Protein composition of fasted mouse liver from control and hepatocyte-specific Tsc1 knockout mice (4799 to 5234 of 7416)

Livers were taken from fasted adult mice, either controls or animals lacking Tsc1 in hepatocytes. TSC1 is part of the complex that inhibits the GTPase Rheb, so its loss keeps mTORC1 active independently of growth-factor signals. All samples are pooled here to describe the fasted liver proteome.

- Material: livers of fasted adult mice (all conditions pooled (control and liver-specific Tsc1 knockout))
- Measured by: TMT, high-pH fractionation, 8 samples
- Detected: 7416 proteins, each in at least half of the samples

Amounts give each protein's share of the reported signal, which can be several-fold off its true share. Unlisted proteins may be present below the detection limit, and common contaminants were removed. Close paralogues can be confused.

Rank	Symbol	Amount (ppm)
4799	Map2k7	30
4800	Mst1	30
4801	Pcp4l1	30
4802	Bpnt2	29
4803	Ssh3	29
4804	Fnbp1l	29
4805	Mrps24	29
4806	Tax1bp1	29
4807	Dffa	29
4808	Mrpl21	29
4809	Ptprj	29
4810	Tfb1m	29
4811	Tmx4	29
4812	Dhx37	29
4813	Saal1	29
4814	Rfc2	29
4815	Bod1l	29
4816	Rsrc2	29
4817	Dhx57	29
4818	Mrpl23	29
4819	Znf593	29
4820	Ifi211	29
4821	Slc10a5	29
4822	Coq10a	29
4823	H2az2/H2az1	29
4824	Klhl9/Klhl13	29
4825	Herpud1	29
4826	Naa30	29
4827	Rnaseh2c	29
4828	Clec16a	29
4829	Lemd3	29
4830	Dynlrb1	29
4831	Ric1	29
4832	Lama4	29
4833	Commd1	29
4834	Atp8a1	29
4835	Vps4a	29
4836	Tssc4	29
4837	Msi2	29
4838	Cd74	29
4839	Mtmr12	29
4840	Rbm4/Rbm4b	29
4841	Sdf2	29
4842	Sh3bgrl3	29
4843	Fads6	29
4844	Camk2g	29
4845	Apbb1ip	29
4846	Zfpl1	29
4847	Ifitm3	29
4848	Kpna4	29
4849	Slc22a23	29
4850	Cops7b	29
4851	Gtf2h1	29
4852	Tbc1d10b	29
4853	Polb	29
4854	Ctu2	29
4855	Msmo1	29
4856	Tmem186	28
4857	Rrp7a	28
4858	Rab4b	28
4859	Apol9a	28
4860	Slc30a10	28
4861	Heatr6	28
4862	Fbxo38	28
4863	Bax	28
4864	Tmem53	28
4865	Map4k5	28
4866	Bfar	28
4867	Pcbd1	28
4868	Mlst8	28
4869	Neu1	28
4870	Arhgef40	28
4871	Hspb8	28
4872	Ncf1	28
4873	Zmat2	28
4874	Dym	28
4875	Ppp1r3g	28
4876	Slc22a5	28
4877	Stk4	28
4878	Utp18	28
4879	Patj	28
4880	Ints5	28
4881	Colec12	28
4882	Trappc2l	28
4883	Pus7	28
4884	Anks1a	28
4885	Twf2	28
4886	Sgpp1	28
4887	Cnn2	28
4888	Ago3	28
4889	Gpatch1	28
4890	Dipk2a	28
4891	Ctbp2	28
4892	Tada3	28
4893	Mup14	28
4894	Strn4	28
4895	Smim26	28
4896	Kidins220	28
4897	Prrc2b	28
4898	F11	28
4899	Phgdh	28
4900	Rcor1	28
4901	Ano10	28
4902	Abtb2	28
4903	Dlgap4	28
4904	Ccny	28
4905	Ube2g1	28
4906	Kif3a	28
4907	Mcm3	28
4908	Kdm2a	28
4909	Lman2l	28
4910	Vps37c	28
4911	Tcea3	28
4912	Prkcz	28
4913	Peak1	28
4914	Nop14	28
4915	Slc39a4	28
4916	Sfswap	28
4917	Tmbim6	28
4918	Aven	28
4919	Llph	28
4920	Nfx1	28
4921	Tbc1d13	28
4922	Cnot7	28
4923	Ppp1r37	28
4924	Kank3	28
4925	Zdhhc17	27
4926	Lsm7	27
4927	Dusp3	27
4928	Pomt1	27
4929	Dis3l	27
4930	Pcsk6	27
4931	Msto1	27
4932	Taf6	27
4933	Ric8a	27
4934	Pgs1	27
4935	Arhgef37	27
4936	Gm3839	27
4937	Mettl2	27
4938	Pts	27
4939	Chst13	27
4940	Snrk	27
4941	Arhgap29	27
4942	Med23	27
4943	Iws1	27
4944	Ggh	27
4945	Igkv19-93	27
4946	Cdipt	27
4947	Vps37b	27
4948	Clip2	27
4949	Kri1	27
4950	Rnaseh2b	27
4951	Rbbp7	27
4952	Mtatp8	27
4953	Riox1	27
4954	Alkbh5	27
4955	Polr2h	27
4956	Ccdc43	27
4957	Xpc	27
4958	Egln1	27
4959	Pank2	27
4960	Entpd8	27
4961	Nsun5	27
4962	Sugp1	27
4963	Ikbke	27
4964	Tmem131	27
4965	Cdk7	27
4966	Fhip1b	27
4967	Pip4p1	27
4968	Gle1	27
4969	Zfand1	27
4970	Mrpl2	27
4971	Patl1	27
4972	Rbms1/Rbms3	27
4973	Rex1bd	27
4974	Cdadc1	27
4975	Terf2	27
4976	Col6a6	27
4977	Ap1s2	27
4978	Lcn2	27
4979	Tox4	27
4980	Nfic	27
4981	Sphk1	27
4982	Slain2	27
4983	Rtn1	27
4984	Scaf1	27
4985	Smyd5	27
4986	Thoc3	27
4987	Cln5	27
4988	Ighv3-6	27
4989	Cc2d1a	27
4990	Usp3	27
4991	Slc25a51	27
4992	Pin1	27
4993	Myo1f	27
4994	Cnot11	27
4995	Gtf3c3	27
4996	Fam8a1	27
4997	Nxt2	27
4998	Tnks2	27
4999	Dnaaf10	27
5000	Sh2b1	27
5001	Stambp	26
5002	Xpa	26
5003	Nbr1	26
5004	Ndufab1	26
5005	Ace	26
5006	Ncf2	26
5007	Smpd4	26
5008	Shroom1	26
5009	Arl6ip1	26
5010	Epha2	26
5011	Alg11	26
5012	Dnmt1	26
5013	Gemin4	26
5014	Pafah1b2	26
5015	Cacna2d1	26
5016	Stap2	26
5017	Ccnk	26
5018	Klhdc3	26
5019	Tppp	26
5020	Akt1s1	26
5021	Snrpd1	26
5022	H2-Aa	26
5023	Tmem109	26
5024	Gpr155	26
5025	Stk16	26
5026	Pno1	26
5027	Dab2ip	26
5028	Map3k7	26
5029	Slc30a7	26
5030	Gsdme	26
5031	Vti1b	26
5032	Gtf3c5	26
5033	Pstpip2	26
5034	Tle1/Tle4	26
5035	Sdcbp	26
5036	Nol8	26
5037	Trim47	26
5038	Lsm3	26
5039	Nelfe	26
5040	Ddx10	26
5041	Map1lc3b	26
5042	Wdr18	26
5043	Actbl2	26
5044	Mtx3	26
5045	Adam17	26
5046	Bloc1s5	26
5047	Sf3b4	26
5048	Bloc1s2	26
5049	Anapc4	26
5050	Pofut2	26
5051	Gtf2b	26
5052	Pi4kb	26
5053	Cbfb	26
5054	Fkbpl	26
5055	Smoc1	26
5056	Cdc23	26
5057	Tomm22	26
5058	Pex10	26
5059	Mtpap	26
5060	Bms1	26
5061	Inpp4a	26
5062	Dnm3	26
5063	Utp4	26
5064	Slc35b2	26
5065	Copz2	26
5066	Ints11	26
5067	Elp4	26
5068	Apcs	26
5069	Edem3	25
5070	Gtf2h2	25
5071	Ube2g2	25
5072	P18528	25
5073	Rbm5	25
5074	Fuca1	25
5075	Sbf2	25
5076	Crebbp	25
5077	Ehd2	25
5078	Ptgfrn	25
5079	B3gat3	25
5080	Zfyve21	25
5081	Itfg1	25
5082	Spg21	25
5083	St3gal4	25
5084	Fer	25
5085	Trmt112	25
5086	Ciao2a	25
5087	Bcam	25
5088	Rab13	25
5089	Ighv1-76	25
5090	Ankmy2	25
5091	Rpp30	25
5092	Aamdc	25
5093	Prkrip1	25
5094	Brd2	25
5095	Mnat1	25
5096	Srd5a1	25
5097	Thnsl1	25
5098	Ripk3	25
5099	Pglyrp2	25
5100	Plcl2	25
5101	Tubgcp2	25
5102	Tspan31	25
5103	Pigo	25
5104	Lrat	25
5105	Lrch4	25
5106	Tspan8	25
5107	Rab30	25
5108	Pdzd11	25
5109	Cfap20	25
5110	Rpa3	25
5111	Tgfbrap1	25
5112	Rnf149	25
5113	Alg9	25
5114	Imp4	25
5115	Homer3	25
5116	Masp2	25
5117	Kiaa2013	25
5118	Eogt	25
5119	Ly75	25
5120	Dnajc9	25
5121	Dennd2b	25
5122	Upp1	25
5123	Cebpa	25
5124	Serinc3	25
5125	Chmp6	25
5126	Rel	25
5127	Slc22a27	25
5128	Znf22	25
5129	Blzf1	25
5130	Hras	24
5131	2700097O09Rik	24
5132	Pja1	24
5133	Ripor1	24
5134	Usp30	24
5135	Sh3bp2	24
5136	Cwf19l2	24
5137	Cpt1b	24
5138	Tm4sf4	24
5139	Adgrl2	24
5140	Baz2a	24
5141	Isca1	24
5142	Nelfcd	24
5143	Neurl4	24
5144	Uxs1	24
5145	Ighv5-17	24
5146	Mpp7	24
5147	Commd9	24
5148	Vps13b	24
5149	Llgl1	24
5150	Bptf	24
5151	Nup58	24
5152	Nat9	24
5153	Spout1	24
5154	Enpp6	24
5155	Dph2	24
5156	Gm45808	24
5157	Cyp2b13	24
5158	Nedd1	24
5159	Lpl	24
5160	Chd7	24
5161	Ripk2	24
5162	Abca3	24
5163	Zc3h13	24
5164	Stk39	24
5165	Cobl	24
5166	Cdk12	24
5167	Fam76a	24
5168	Vma22	24
5169	Dr1	24
5170	Ighv7-3	24
5171	Mrps12	24
5172	Zfand2b	24
5173	Cnot4	24
5174	Rfc1	24
5175	Irf2bp2	24
5176	Nrp1	24
5177	Lyz2	24
5178	Rbm34	24
5179	Snx30	24
5180	Tmcc3	24
5181	Fem1b	24
5182	Gng12	24
5183	Gypc	24
5184	Znf830	24
5185	Ifi30	24
5186	Col5a1	24
5187	Ino80	24
5188	Slc25a30	24
5189	Tmem9b	24
5190	Cox7c	24
5191	Tacc1	24
5192	Dgkz	24
5193	Abcd4	24
5194	Mical3	24
5195	Sec31b	24
5196	Pld1	23
5197	Igkv4-86	23
5198	Polr1g	23
5199	Tdrkh	23
5200	Lgalsl	23
5201	Ttc17	23
5202	Asap2	23
5203	Tsr2	23
5204	Snx17	23
5205	Hdgfl3	23
5206	Zng1	23
5207	H2ax	23
5208	Irs2	23
5209	Pard6b	23
5210	Aldh3b1	23
5211	Ttc32	23
5212	Bltp3a	23
5213	Fuom	23
5214	Fbln1	23
5215	Nbn	23
5216	Rpe	23
5217	Ube2f	23
5218	Cry2	23
5219	Coa6	23
5220	Dcaf13	23
5221	Edc3	23
5222	Dock6	23
5223	Snx14	23
5224	Dpp8	23
5225	Pofut1	23
5226	Itga2	23
5227	Coch	23
5228	Wdfy4	23
5229	Nubp2	23
5230	Daglb	23
5231	Rcbtb1	23
5232	Maco1	23
5233	Pak4	23
5234	Rab3d	23